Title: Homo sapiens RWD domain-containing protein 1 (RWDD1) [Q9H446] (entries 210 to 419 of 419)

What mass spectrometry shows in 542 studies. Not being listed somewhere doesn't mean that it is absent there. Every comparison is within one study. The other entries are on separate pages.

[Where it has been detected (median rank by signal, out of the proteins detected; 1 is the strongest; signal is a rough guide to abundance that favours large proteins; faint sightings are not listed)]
VL-17A cells | rank 3300 of 6100 (1 study)
PC-3 cells | rank 3700 of 7500 (5 studies, 1900 to 4600)
HPNE cells | rank 3000 of 4900 (1 study)
HUVEC-CS cells | rank 3300 of 5900 (1 study)
temporal cortex | rank 2800 of 4300 (1 study)
Huh7 cells (Homo sapiens with SARS coronavirus) | rank 3500 of 6500 (1 study)
monocyte-derived macrophages | rank 3300 of 5700 (2 studies, 3200 to 3400)
MCF10A cells | rank 3700 of 7400 (3 studies, 2700 to 3900)
cancer-associated fibroblasts | rank 3600 of 6700 (2 studies, 2800 to 4400)
liver sinusoidal endothelial cells | rank 3600 of 6800 (1 study)
jejunal enteroids | rank 3600 of 6700 (1 study)
LNCaP cells | rank 3500 of 6400 (4 studies, 3000 to 4000)
left atrium | rank 3200 of 5300 (1 study)
kidney tubulointerstitium | rank 3600 of 6800 (1 study)
right atrium | rank 3200 of 5200 (2 studies, 3100 to 3200)
A549 cells (Homo sapiens with Severe acute respiratory syndrome coronavirus 2) | rank 3400 of 6000 (2 studies, 2800 to 4000)
ovarian tumor | rank 4200 of 8900 (1 study)
iPSC-derived astrocytes (Homo sapiens with JC polyomavirus) | rank 3800 of 7600 (1 study)
AML cells | rank 3500 of 6200 (2 studies, 3000 to 3900)
EOL-1 cells | rank 3400 of 5900 (1 study)
WaGa cells (Homo sapiens with Merkel cell polyomavirus) | rank 2900 of 4200 (1 study)
hepatocytes | rank 3000 of 4500 (1 study)
colorectal cancer organoids | rank 3500 of 6300 (2 studies, 2900 to 4200)
SW480 cells | rank 3800 of 7400 (6 studies, 2900 to 5000)
iPSC-derived neurons | rank 3400 of 5600 (2 studies, 2700 to 4100)
bone marrow mesenchymal stromal cells | rank 3100 of 4800 (2 studies, 2600 to 3600)
NCI-H929 cells | rank 4200 of 8500 (1 study)
dermal lymphatic endothelial cells | rank 3100 of 4600 (1 study)
renal proximal tubular epithelial cells (Homo sapiens with BK polyomavirus) | rank 3600 of 6400 (1 study)
HaCaT cells | rank 4300 of 9000 (2 studies, 3900 to 4700)
MEL202 R625G-DEG cells | rank 4000 of 7900 (1 study)
MV4-11 cells | rank 3900 of 7400 (3 studies, 2900 to 4100)
blastocyst | rank 3500 of 5800 (1 study)
HEK293 Flp-In cells | rank 4200 of 8400 (1 study)
endothelial cells | rank 3000 of 4300 (1 study)
T24 cells | rank 3500 of 5700 (3 studies, 1300 to 3700)
A-498 cells | rank 3900 of 7400 (1 study)
pluripotent stem cells | rank 3500 of 5600 (1 study)
A549 cells | rank 4000 of 7400 (15 studies, middle half 3200 to 4100)
Ewing sarcoma xenograft tumors (Homo sapiens with Mus musculus) | rank 3400 of 5600 (1 study)
prefrontal cortex | rank 4300 of 8500 (1 study)
fibroblasts | rank 3800 of 6800 (3 studies, 2900 to 4000)
neural progenitor cells | rank 4000 of 7300 (3 studies, 2500 to 4400)
memory T cells | rank 3500 of 5500 (1 study)
T-REx-293 cells | rank 4400 of 8900 (1 study)
lung | rank 4000 of 7300 (4 studies, 3200 to 5500)
A549-ACE2 cells (Homo sapiens with Severe acute respiratory syndrome coronavirus 2) | rank 3500 of 5700 (2 studies, 3400 to 3600)
UT-7 cells | rank 3600 of 5900 (1 study)
HBEC3-KT cells | rank 3200 of 4600 (1 study)
mesenchymal stem cells | rank 3900 of 6900 (2 studies, 2900 to 4900)
PSN1 cells | rank 4500 of 8900 (1 study)
BT40 cells | rank 3200 of 4600 (1 study)
A673 cells | rank 3600 of 5900 (2 studies, 3500 to 3800)
induced neurons | rank 4200 of 7600 (3 studies, 2400 to 5200)
ES-2 cells | rank 3300 of 4800 (1 study)
LS1034 cells | rank 4200 of 7900 (1 study)
liver spheroids | rank 3700 of 5900 (1 study)
Huh7 cells (Homo sapiens with Severe acute respiratory syndrome coronavirus 2) | rank 3700 of 5900 (2 studies, 2400 to 4900)
cerebral cortex | rank 3800 of 6200 (2 studies, 3400 to 4200)
Calu-3 cells (Homo sapiens with Severe acute respiratory syndrome coronavirus 2) | rank 4200 of 7400 (3 studies, 3800 to 5300)
KBM-7 cells | rank 4200 of 7500 (1 study)
myocardium | rank 3700 of 6000 (1 study)
A549-ACE2 cells | rank 3700 of 5700 (2 studies, 3400 to 3900)
Huh7 cells | rank 4200 of 7500 (8 studies, middle half 3900 to 4900)
ARPE-19 cells | rank 4000 of 6600 (2 studies, 3400 to 4500)
iPSC-derived retinal pigment epithelium | rank 4200 of 7600 (1 study)
tumor pericytes | rank 3600 of 5600 (1 study)
LPS141 cells | rank 4000 of 6600 (1 study)
LP-1 cells | rank 4400 of 8100 (1 study)
SH-SY5Y cells | rank 4200 of 7500 (8 studies, middle half 3700 to 4600)
intestinal epithelial cell monolayers | rank 3600 of 5500 (1 study)
neural stem cells | rank 4500 of 8400 (2 studies, 2900 to 6100)
MEG-01 cells | rank 4200 of 7300 (2 studies, 4000 to 4400)
breast | rank 4200 of 7300 (1 study)
SD-1 cells | rank 3800 of 5700 (1 study)
U251 cells | rank 3600 of 5200 (1 study)
SK-MEL-147 cells | rank 4400 of 8000 (1 study)
JJN-3 cells | rank 4600 of 8400 (1 study)
KG-1a cells | rank 3900 of 6000 (1 study)
Ishikawa cells | rank 4100 of 6800 (1 study)
LM2 cells | rank 4300 of 7400 (1 study)
patient-derived tumoroids | rank 4100 of 6600 (1 study)
iPSC-derived neuronal cells | rank 4400 of 7600 (1 study)
iPSC-derived neural cells | rank 4600 of 8300 (1 study)
pancreas | rank 4000 of 6300 (2 studies, 3600 to 4300)
naive T cells | rank 3700 of 5400 (1 study)
IMR-90 cells | rank 4400 of 7500 (1 study)
VCaP cells | rank 4300 of 7100 (1 study)
LS180 cells | rank 5300 of 11000 (1 study)
293T cells (Homo sapiens with Severe acute respiratory syndrome coronavirus 2) | rank 4400 of 7600 (1 study)
cultured cancer cells | rank 4700 of 8300 (1 study)
PL-21 cells | rank 3900 of 5700 (1 study)
cancer cell lines | rank 4300 of 6900 (2 studies, 3800 to 4800)
LX-2 cells | rank 4400 of 7300 (2 studies, 4100 to 4800)
colon cancer cells | rank 4100 of 6100 (1 study)
Ewing sarcoma cells | rank 4400 of 7300 (1 study)
umbilical vein endothelial cells | rank 4200 of 6500 (1 study)
HFFF2 cells | rank 4300 of 6700 (1 study)
mesangial cells | rank 4300 of 6800 (1 study)
A2780 cells | rank 4600 of 7600 (2 studies, 4200 to 4900)
HFFF-TERT fibroblasts (Homo sapiens with human cytomegalovirus) | rank 4000 of 5800 (1 study)
LNCaP AI cells | rank 4300 of 6700 (1 study)
OCI-AML5 cells | rank 4100 of 5900 (1 study)
SK-MEL-28 cells | rank 5600 of 11000 (1 study)
SaOS-2 cells | rank 4500 of 7000 (1 study)
hepatic stellate cells | rank 4300 of 6400 (1 study)
OV81.2 cells | rank 4600 of 7200 (1 study)
placenta barrier model | rank 4500 of 7000 (1 study)
OCI-AML2 cells | rank 4200 of 6100 (1 study)
HFFF2 cells (Homo sapiens with Human betaherpesvirus 5) | rank 4500 of 6800 (1 study)
SKOV3-IP1 cells | rank 4300 of 6300 (1 study)
293T cells | rank 4700 of 7600 (1 study)
iPSC-derived midbrain progenitor cells | rank 4500 of 6700 (1 study)
melanoma | rank 4700 of 7400 (2 studies, 4500 to 4900)
valve interstitial cells | rank 4800 of 7600 (1 study)
H441 cells | rank 4900 of 7700 (2 studies, 4200 to 5500)
Calu-3 cells | rank 4700 of 7400 (1 study)
TT cells | rank 5000 of 8100 (1 study)
white matter | rank 4600 of 6900 (1 study)
endothelial colony forming cells | rank 5100 of 8300 (1 study)
breast tumor | rank 4600 of 6700 (1 study)
DAOY cells | rank 4700 of 7000 (1 study)
GSC456 glioblastoma stem cells | rank 4900 of 7000 (1 study)
HMC3 cells | rank 5300 of 8200 (1 study)
lung endothelial cells | rank 5400 of 8500 (1 study)
aortic endothelial cells | rank 5500 of 8600 (1 study)
liver endothelial cells | rank 5600 of 8400 (1 study)
blood outgrowth endothelial cells | rank 5600 of 8300 (1 study)
cardiac endothelial cells | rank 5600 of 8400 (1 study)
kidney endothelial cells | rank 5700 of 8500 (1 study)
brain endothelial cells | rank 5800 of 8500 (1 study)
1321N1 cells | rank 6800 of 11000 (1 study)
head and neck squamous cell carcinoma tumor | rank 6300 of 9200 (1 study)
iPSC-derived macrophages | rank 6300 of 9100 (1 study)
NCI-H660 cells | rank 6500 of 9500 (1 study)

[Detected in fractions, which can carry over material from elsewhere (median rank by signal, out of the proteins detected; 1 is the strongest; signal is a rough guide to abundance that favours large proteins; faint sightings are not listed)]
HEK293F cells, cytosol | rank 820 of 2900 (1 study)
fibroblasts, cytosol | rank 1600 of 6100 (1 study)
fibroblasts, cytosol (Homo sapiens with Murine respirovirus) | rank 1800 of 5900 (1 study)

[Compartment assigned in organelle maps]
cytosol | NCI-H1568 cells, NCI-H1975 cells, NCI-H2009 cells, HEK293 cells, SGBS preadipocytes, A549 cells

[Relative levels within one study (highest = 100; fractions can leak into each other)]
BT-20 cells 100, MDA-MB-157 cells 88, HCC1419 cells 78, T47D cells 72, down to HCC1143 cells 52
foreskin fibroblasts 100, induced pluripotent stem cells 71, embryoid bodies 56
COR-L24 cells 100, TT cells 40, SU.86.86 cells 11, KYSE-270 cells 10
SNU-387 cells 100, HuH-1 cells 93, Huh7 cells 90, HLE cells 85, down to Hep3B cells 40
Jurkat cells 100, NCI-H2030 cells 81, SK-MEL-2 cells 76, BLM cells 74, down to SK-MEL-147 cells 39
PANC-1 cells 100, AsPC-1 cells 74, MIA PaCa-2 cells 59, SW1990 cells 52, down to Panc 10.05 cells 10
SNU-387 cells 100, HuH-1 cells 94, Huh7 cells 90, HLE cells 84, down to PH5CH-LTm cells 28
fractions of HEK293T cells: REEP5-positive ER membrane vesicles 100, whole 70, microsomes 39
fractions of MDA-MB-231 cells: large extracellular vesicles 100, motile vesicles 16, blebbisomes 16, small extracellular vesicles 5

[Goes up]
dBET6-resistant vs parental — human A1847 ovarian cancer cells — 3.8x (n=4)
thalidomide-degrader-resistant vs parental — human A1847 ovarian cancer cells — 3.6x (n=4)
nsp15 K290A EndoU mutant vs wild-type SARS-CoV-2 (72 h) — human stem cell-derived lung alveolar type II epithelial cells — 2x (n=3)
SARS-CoV-2 infection vs mock — primary human brain astrocytes cultured from healthy cortical tissue — 1.4x (n=3)
SARS-CoV-2 infection (24 h) vs mock — human Calu-3 cells — 2.2x (n=3)
day 1 vs day 0 of neuronal differentiation — H9 human embryonic stem cells differentiating into induced neurons by NGN2 induction — 1.6x (n=2)
day 2 vs day 0 of neuronal differentiation — H9 human embryonic stem cells differentiating into induced neurons by NGN2 induction — 1.9x (n=2)
day 4 vs day 0 of neuronal differentiation — H9 human embryonic stem cells differentiating into induced neurons by NGN2 induction — 1.6x (n=2)
day 6 vs day 0 of neuronal differentiation — H9 human embryonic stem cells differentiating into induced neurons by NGN2 induction — 1.3x (n=2)
MALAT1 knockdown vs negative control — human LM3 hepatocellular carcinoma cells — quantified only in MALAT1 knockdown (n=3)
palbociclib (7 days) vs DMSO — serum-free culture medium of human MDA-MB-231 breast cancer cells — 1.8x (n=3)
IGF1 supplementation vs none, day 9 of differentiation — primary human myotubes differentiated in culture from skeletal muscle myoblasts in serum-free medium — 1.5x (n=4)
day 10 vs day 1 of differentiation, without IGF1 — primary human myotubes differentiated in culture from skeletal muscle myoblasts in serum-free medium — 1.6x (n=4)
day 10 vs day 1 of differentiation, with IGF1 — primary human myotubes differentiated in culture from skeletal muscle myoblasts in serum-free medium — 1.7x (n=4)
JWJ-01-306 (5 days) vs DMSO — human pancreatic ductal adenocarcinoma cells — 1.5x (n=3)
12 h after enzymatic dissociation vs undissociated monolayer — human induced pluripotent stem cell-derived retinal pigment epithelium monolayers — 1.4x (n=3)
48 h after enzymatic dissociation vs undissociated monolayer — human induced pluripotent stem cell-derived retinal pigment epithelium monolayers — 1.3x (n=3)
10 µM TBBPA vs DMSO (8 days) — in vitro differentiated human SGBS adipocytes — 1.6x (n=4)
VZV infection (22 h) vs uninfected — human SK-N-BE2 neuroblastoma cells — 1.7x (n=4)
temozolomide for 21 days vs untreated — human U251 glioblastoma cells under continuous temozolomide treatment — 1.6x (n=5)
etoposide-resistant WERI-ETOR vs parental WERI-RB1 — human WERI-RB1 retinoblastoma cells — 1.8x (n=5)

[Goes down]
STM METTL3 inhibitor vs DMSO — cultured human cells — 1.4x (n=4)
60 days of differentiation vs undifferentiated stem cells — human neocortex-derived neuroepithelial stem cell cultures — 3.5x (n=3)
120 days of differentiation vs undifferentiated stem cells — human neocortex-derived neuroepithelial stem cell cultures — 2.2x (n=2)
gefitinib-resistant HCC827/GR vs parental HCC827 — human HCC827 lung adenocarcinoma cells — 3x (n=3)
FLAG-UPF3A overexpression vs wild type — human HEK293 cells — quantified only in wild type (n=4)
MRPS27 knockout vs wild type — human HEK293 cells — 2.4x (n=4)
MG132 vs DMSO in complete medium — human HEK293T cells — 1.6x (n=4)
MG132 vs DMSO in cysteine-free medium — human HEK293T cells — 2.1x (n=4)
HCMV infection (48 h) vs mock, in wild-type cells — human HFF-1 foreskin fibroblasts — 1.9x (n=4)
MG132 (from 2 h after infection) vs no MG132, in vaccinia virus infection at 12 h — human HFFF-TERT fibroblasts — 1.4x (n=3)
narciclasine (24 h) vs DMSO — human HMC3 microglial cells — 1.6x (n=3)
Torin2 (24 h) vs DMSO — human HMC3 microglial cells — 2.3x (n=3)
Ngn2-induced neurons (18 days) vs hiPSCs — human hiPSC-derived Ngn2-induced neurons vs human hiPSCs — 2.5x (n=2)
day 14 of neuronal induction vs undifferentiated iPSCs — human iPSC-derived cells carrying doxycycline-inducible NGN2, cultured feeder-free — 2.1x (n=3)
day 60 vs day 5 of maturation, wild type — human iPSC-derived cardiomyocytes — 8.1x (n=3)
day 7 of neuronal differentiation vs undifferentiated iPSCs — human KOLF2.1J iPSCs differentiated into neurons in culture — 3x (n=5)
day 10 of neuronal differentiation vs undifferentiated iPSCs — human KOLF2.1J iPSCs differentiated into neurons in culture — 3.1x (n=5)
day 14 of neuronal differentiation vs undifferentiated iPSCs — human KOLF2.1J iPSCs differentiated into neurons in culture — 4.1x (n=5)
day 5 vs day 3 of doxycycline-induced NGN3 differentiation — human NGN3-inducible iPSC-derived neurons (NGN3m line) differentiated in culture — 1.6x (n=3)
day 7 of differentiation vs day 0 iPSCs — human Ff-I01 iPSCs differentiated into hepatocyte-like cells in 2D culture — 2.4x (n=3)
day 11 of differentiation vs day 0 iPSCs — human Ff-I01 iPSCs differentiated into hepatocyte-like cells in 2D culture — 2.1x (n=3)
day 13 of differentiation vs day 0 iPSCs — human Ff-I01 iPSCs differentiated into hepatocyte-like cells in 2D culture — 2.2x (n=3)
day 17 of differentiation vs day 0 iPSCs — human Ff-I01 iPSCs differentiated into hepatocyte-like cells in 2D culture — 2.6x (n=2)
PMA vs untreated, in SNORD98-inactivated cells — human K562 cells with SNORD98 gene inactivated — 1.6x (n=4)
retinoic acid in 3% FBS for 6 days vs undifferentiated — human SH-SY5Y neuroblastoma cells — 3.9x (n=3)
FB23-2 (8 µM, 24 h) vs DMSO — patient-derived SU-DIPGXIII diffuse midline glioma cells — quantified only in DMSO control (n=3)
Semliki Forest virus infection vs mock — human THP-1 cells — 1.7x (n=4)
DON plus prostratin vs untreated — human U937 promonocytic cells — 1.3x (n=3)
reconditioning with whole blood vs decellularized — tissue-engineered human veins — 1.4x (n=15)

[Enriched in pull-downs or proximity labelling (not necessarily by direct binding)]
hydroxylamine-treated (S-palmitoylated protein enrichment) vs no hydroxylamine control — acyl-biotin exchange streptavidin pull-downs from human HEK293 cells — quantified only in hydroxylamine (n=4)
APEX2-HspB2 with equimolar HspB3 vs APEX2-NLS control — streptavidin pull-downs of biotinylated proteins from human HEK293T cells — quantified only in HspB2 + HspB3 equimolar (n=2)

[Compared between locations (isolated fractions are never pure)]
primary adipocytes vs stromal vascular fraction — Homo sapiens — quantified only in Primary adipocytes (n=7)
CAF secretome vs colorectal cancer cell secretome — Homo sapiens culture medium — 1.3x lower (n=9)
nucleus vs cytosol, resting cells — Homo sapiens CD4+ T cells — 6.6x lower (n=3)
membrane/organelle fraction vs cytosol, resting cells — Homo sapiens CD4+ T cells — 4.7x lower (n=3)
cultured fibroblasts vs cultured keratinocytes — Homo sapiens — 180x lower (n=5)
fibroblasts vs iPSCs — Homo sapiens — 1.4x higher (n=3)
microsomes vs cell lysate — human HEK293T cells expressing cleavable epitope-tagged REEP5 — 1.7x lower (n=3)
MoVes vs small EVs — extracellular vesicles from human MDA-MB-231 breast cancer cells — 3.2x higher (n=3)
hSYN1::dTomato+ neurons vs SOX2::EGFP+ progenitors at day 90 — Homo sapiens — 1.3x lower (n=3)
islets vs exocrine tissue, non-pregnant — Homo sapiens — 1.5x lower (n=6)